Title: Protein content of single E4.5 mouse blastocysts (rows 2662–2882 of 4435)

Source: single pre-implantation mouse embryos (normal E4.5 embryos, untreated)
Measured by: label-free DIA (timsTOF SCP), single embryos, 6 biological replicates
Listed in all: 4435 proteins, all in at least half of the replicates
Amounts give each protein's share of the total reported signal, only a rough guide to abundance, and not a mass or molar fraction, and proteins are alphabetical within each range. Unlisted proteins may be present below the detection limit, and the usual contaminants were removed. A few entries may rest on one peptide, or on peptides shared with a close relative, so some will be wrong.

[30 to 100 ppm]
Aagab (Alpha- and gamma-adaptin-binding protein p34); Aamp (Angio-associated migratory cell protein); Abhd17c (Alpha/beta hydrolase domain-containing protein 17C); Abhd5 (1-acylglycerol-3-phosphate O-acyltransferase ABHD5); Acaca (Acetyl-CoA carboxylase 1); Adat3 (Probable inactive tRNA-specific adenosine deaminase-like protein 3); Ap2a1 (AP-2 complex subunit alpha-1); Arid3a (AT-rich interactive domain-containing protein 3A); Arid5b (AT-rich interactive domain-containing protein 5B); Atp6ap2 (Renin receptor); Atrx (Transcriptional regulator ATRX); Aup1 (Lipid droplet-regulating VLDL assembly factor AUP1); Aven (Cell death regulator Aven); Bcas3 (BCAS3 microtubule associated cell migration factor); Bud13 (BUD13 homolog); Bud31 (Protein BUD31 homolog); Cat (Catalase); Ccar2 (Cell cycle and apoptosis regulator protein 2); Ccdc93 (Coiled-coil domain-containing protein 93); Cdc42ep1 (Cdc42 effector protein 1); Cdc42ep5 (Cdc42 effector protein 5); Cdk9 (Cyclin-dependent kinase 9); Cep43 (Centrosomal protein 43); Chaf1a (Chromatin assembly factor 1 subunit A); Chid1 (Chitinase domain-containing protein 1); Chka (Choline kinase alpha); Chmp1b1 (Charged multivesicular body protein 1B1); Chtop (Chromatin target of PRMT1 protein); Cirbp (Cold-inducible RNA-binding protein).
Cog2 (Conserved oligomeric Golgi complex subunit 2); Creb1 (Cyclic AMP-responsive element-binding protein 1); Cul3 (Cullin-3); Cutc (Copper homeostasis protein cutC homolog); Cwc22 (Pre-mRNA-splicing factor CWC22 homolog); Dab2ip (Disabled homolog 2-interacting protein); Dennd4c (DENN domain-containing protein 4C); Derpc (Decreased expression in renal and prostate cancer protein); Dync1li2 (Cytoplasmic dynein 1 light intermediate chain 2); Edc3 (Enhancer of mRNA-decapping protein 3); Eefsec (Selenocysteine-specific elongation factor); Eif2ak4 (eIF-2-alpha kinase GCN2); Eif4g3 (Eukaryotic translation initiation factor 4 gamma 3); Elac2 (Zinc phosphodiesterase ELAC protein 2); Eloa (Elongin-A); Elp1 (Elongator complex protein 1); Eps8l2 (Epidermal growth factor receptor kinase substrate 8-like protein 2); Erbin (Erbin); Exosc3 (Exosome complex component RRP40); Exosc6 (Exosome complex component MTR3); Fam118b (Protein FAM118B); Fam241b (Protein FAM241B); Fam3c (Protein FAM3C); Fhod1 (FH1/FH2 domain-containing protein 1); Fxn (Frataxin, mitochondrial); Gab1 (GRB2-associated-binding protein 1); Gabpa (GA-binding protein alpha chain); Gadd45gip1 (Large ribosomal subunit protein mL64); Gale (UDP-glucose 4-epimerase).
Gfpt1 (Glutamine--fructose-6-phosphate aminotransferase [isomerizing] 1); Ggt1 (Glutathione hydrolase 1 proenzyme); Gins2 (DNA replication complex GINS protein PSF2); Gins4 (DNA replication complex GINS protein SLD5); Git1 (ARF GTPase-activating protein GIT1); Gm6133 (Large ribosomal subunit protein uL22); Gnl3 (Guanine nucleotide-binding protein-like 3); Gpatch11 (G patch domain-containing protein 11); Gphn (Gephyrin); Gpkow (G-patch domain and KOW motifs-containing protein); Grcc10 (Protein C10); Gstt2 (Glutathione S-transferase theta-2); Gusb (Beta-glucuronidase); H1-3 (Histone H1.3); Hmces (Abasic site processing protein HMCES); Hmgcs1 (Hydroxymethylglutaryl-CoA synthase, cytoplasmic); Hspa1b/Hspa1a (Heat shock 70 kDa protein 1B); Impa2 (Inositol monophosphatase 2); Ints7 (Integrator complex subunit 7); Ipo4 (Importin-4); Ipo9 (Importin-9); Irf3 (Interferon regulatory factor 3); Isca2 (Iron-sulfur cluster assembly 2 homolog, mitochondrial); Isg20l2 (Interferon-stimulated 20 kDa exonuclease-like 2); Isoc1 (Isochorismatase domain-containing protein 1); Isy1 (Pre-mRNA-splicing factor ISY1 homolog); Kif11 (Kinesin-like protein KIF11); Ldhc (L-lactate dehydrogenase C chain); Lpcat1 (Lysophosphatidylcholine acyltransferase 1).
Lpcat4 (Lysophospholipid acyltransferase LPCAT4); Lrba (Lipopolysaccharide-responsive and beige-like anchor protein); Lrrc57 (Leucine-rich repeat-containing protein 57); Lss (Lanosterol synthase); Lyn (Tyrosine-protein kinase Lyn); Lyrm7 (Complex III assembly factor LYRM7); Map3k4 (Mitogen-activated protein kinase kinase kinase 4); Mapre2 (Microtubule-associated protein RP/EB family member 2); Marchf5 (E3 ubiquitin-protein ligase MARCHF5); Mcrip2 (MAPK regulated corepressor interacting protein 2); Mea1 (Male-enhanced antigen 1); Metap1 (Methionine aminopeptidase 1); Mettl27 (Methyltransferase like 27); Mre11 (Double-strand break repair protein MRE11); Mrpl11 (Large ribosomal subunit protein uL11m); Mrpl14 (Large ribosomal subunit protein uL14m); Mrpl16 (Large ribosomal subunit protein uL16m); Mrpl37 (Large ribosomal subunit protein mL37); Mrpl38 (Large ribosomal subunit protein mL38); Mrpl9 (Large ribosomal subunit protein bL9m); Mrps7 (Small ribosomal subunit protein uS7m); Mtmr12 (Myotubularin-related protein 12); Mtmr9 (Myotubularin-related protein 9); Myd88 (Myeloid differentiation primary response protein MyD88); Myo5b (Unconventional myosin-Vb); Myo6 (Unconventional myosin-VI); Naa15 (N-alpha-acetyltransferase 15, NatA auxiliary subunit); Naalad2 (N-acetylated-alpha-linked acidic dipeptidase 2); Ndufb9 (NADH dehydrogenase [ubiquinone] 1 beta subcomplex subunit 9).
Nisch (Nischarin); Noc3l (Nucleolar complex protein 3 homolog); Nol10 (Nucleolar protein 10); Nol6 (Nucleolar protein 6); Nom1 (Nucleolar MIF4G domain-containing protein 1); Nop10 (H/ACA ribonucleoprotein complex subunit 3); Nop53 (Ribosome biogenesis protein NOP53); Npepl1 (Probable aminopeptidase NPEPL1); Nradd (Death domain-containing membrane protein NRADD); Nrdc (Nardilysin); Nrde2 (Nuclear exosome regulator NRDE2); Nsa2 (Ribosome biogenesis protein NSA2 homolog); Nup205 (Nucleoporin 205); Nup42 (Nucleoporin NUP42); Nvl (Nuclear valosin-containing protein-like); Oard1 (ADP-ribose glycohydrolase OARD1); Pbk (Lymphokine-activated killer T-cell-originated protein kinase); Pcyt1a (Choline-phosphate cytidylyltransferase A); Pdrg1 (p53 and DNA damage-regulated protein 1); Phactr4 (Phosphatase and actin regulator 4); Phf3 (PHD finger protein 3); Pkn1 (Serine/threonine-protein kinase N1); Plbd1 (Phospholipase B-like 1); Plekha5 (Pleckstrin homology domain containing, family A member 5); Plekho2 (Pleckstrin homology domain-containing family O member 2); Polr1d (DNA-directed RNA polymerases I and III subunit RPAC2); Ppic (Peptidyl-prolyl cis-trans isomerase C); Ppil2 (RING-type E3 ubiquitin-protein ligase PPIL2); Ppip5k2 (Inositol hexakisphosphate and diphosphoinositol-pentakisphosphate kinase 2).
Ppp1r10 (Serine/threonine-protein phosphatase 1 regulatory subunit 10); Prkcz (Protein kinase C zeta type); Prmt1 (Protein arginine N-methyltransferase 1); Prr14 (Proline-rich protein 14); Ptbp2 (Polypyrimidine tract-binding protein 2); Ptpn23 (Tyrosine-protein phosphatase non-receptor type 23); Ptpn6 (Tyrosine-protein phosphatase non-receptor type 6); Pum3 (Pumilio homolog 3); Pxn (Paxillin); Pycr1 (Pyrroline-5-carboxylate reductase 1, mitochondrial); Rab21 (Ras-related protein Rab-21); Rab25 (Ras-related protein Rab-25); Rab4a (Ras-related protein Rab-4A); Rbm19 (Probable RNA-binding protein 19); Rbm38 (RNA-binding protein 38); Rbm8a (RNA-binding protein 8A); Rela (Transcription factor p65); Rexo4 (RNA exonuclease 4); Rnf214 (RING finger protein 214); Rnf220 (E3 ubiquitin-protein ligase Rnf220); Rpap1 (RNA polymerase II-associated protein 1); Rpl13a (Large ribosomal subunit protein uL13); Rpl18a (Large ribosomal subunit protein eL20); Rprd1a (Regulation of nuclear pre-mRNA domain-containing protein 1A); Rrp15 (RRP15-like protein); Scamp2 (Secretory carrier-associated membrane protein 2); Sec23b (Protein transport protein Sec23B); Selenoh (Selenoprotein H); Sema4b (Semaphorin-4B).
Senp3 (Sentrin-specific protease 3); Sh3d21 (SH3 domain-containing protein 21); Slc25a24 (Mitochondrial adenyl nucleotide antiporter SLC25A24); Slc27a4 (Long-chain fatty acid transport protein 4); Smarcc2 (SWI/SNF complex subunit SMARCC2); Snap91 (Clathrin coat assembly protein AP180); Spg21 (Maspardin); Srpk1 (SRSF protein kinase 1); Stam (Signal transducing adapter molecule 1); Stambp (STAM-binding protein); Steap3 (Metalloreductase STEAP3); Stk3 (Serine/threonine-protein kinase 3); Stx12 (Syntaxin-12); Syne3 (Nesprin-3); Tarbp2 (RISC-loading complex subunit TARBP2); Tbc1d17 (TBC1 domain family member 17); Tdp2 (Tyrosyl-DNA phosphodiesterase 2); Thumpd3 (tRNA (guanine(6)-N(2))-methyltransferase THUMP3); Tlk2 (Serine/threonine-protein kinase tousled-like 2); Tmem70 (Transmembrane protein 70, mitochondrial); Tmx3 (Protein disulfide-isomerase TMX3); Tns1 (Tensin-1); Top1 (DNA topoisomerase 1); Tp53bp2 (Apoptosis-stimulating of p53 protein 2); Traf4 (TNF receptor-associated factor 4); Trir (Telomerase RNA component interacting RNase); Trmt1 (tRNA (guanine(26)-N(2))-dimethyltransferase); Trmt61a (tRNA (adenine(58)-N(1))-methyltransferase catalytic subunit TRMT61A); Tssc4 (U5 small nuclear ribonucleoprotein TSSC4).
Ttc4 (Tetratricopeptide repeat protein 4); Ttc5 (Tetratricopeptide repeat protein 5); Tuft1 (Tuftelin); Ubqln2 (Ubiquilin-2); Ubr7 (Putative E3 ubiquitin-protein ligase UBR7); Ubxn7 (UBX domain-containing protein 7); Uros (Uroporphyrinogen-III synthase); Usp19 (Ubiquitin carboxyl-terminal hydrolase 19); Usp4 (Ubiquitin carboxyl-terminal hydrolase 4); Usp47 (Ubiquitin carboxyl-terminal hydrolase 47); Vma22 (Vacuolar ATPase assembly protein VMA22); Vps37b (Vacuolar protein sorting-associated protein 37B); Vrk1 (Serine/threonine-protein kinase VRK1); Vwa5a (von Willebrand factor A domain-containing protein 5A); Wls (Protein wntless homolog); Wwc2 (Protein WWC2); Xab2 (Pre-mRNA-splicing factor SYF1); Ythdf1 (YTH domain-containing family protein 1).